# TGGT1_222220 – Alveolin domain containing intermediate filament IMC7, Toxoplasma gondii [A0A125YVP0]

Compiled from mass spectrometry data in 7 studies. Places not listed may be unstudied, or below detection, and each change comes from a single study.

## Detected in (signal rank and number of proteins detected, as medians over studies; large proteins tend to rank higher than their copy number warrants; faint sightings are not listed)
- tachyzoites — #270 of 4400 (3 studies, 130 to 330)
- cultured cells — #360 of 2600 (1 study)

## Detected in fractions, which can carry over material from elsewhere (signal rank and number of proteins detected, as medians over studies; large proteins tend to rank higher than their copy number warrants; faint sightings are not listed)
- tachyzoites, cytoskeleton — #140 of 980 (1 study)

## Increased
- cultured human cells | Toxoplasma gondii infection vs uninfected | quantified only in infected (n=6)

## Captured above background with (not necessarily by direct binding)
- streptavidin pull-downs of biotinylated proteins from Toxoplasma gondii RH tachyzoites | TgTEP-TurboID vs wild type, 30 min biotin | 18x (n=3)